## DNA methyltransferase 1-associated protein 1 (DMAP1), Drosophila melanogaster [Q7K3D8]

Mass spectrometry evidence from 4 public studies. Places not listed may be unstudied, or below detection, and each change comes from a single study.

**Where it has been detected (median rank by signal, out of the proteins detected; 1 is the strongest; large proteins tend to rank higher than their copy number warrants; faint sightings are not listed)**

  prepupa; no. 3900 of 6900 (1 study)

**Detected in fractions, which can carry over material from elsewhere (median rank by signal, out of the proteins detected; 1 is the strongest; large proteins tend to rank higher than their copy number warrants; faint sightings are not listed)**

  embryo, nuclear matrix; no. 200 of 1300 (1 study)
  embryo, nucleus; no. 490 of 3600 (1 study)

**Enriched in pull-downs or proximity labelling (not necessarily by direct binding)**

  H2A.Z-FlagHA pull-down vs control pull-down [anti-FLAG pull-downs from Drosophila melanogaster ovaries]: quantified only in H2A.Z bait (n=3)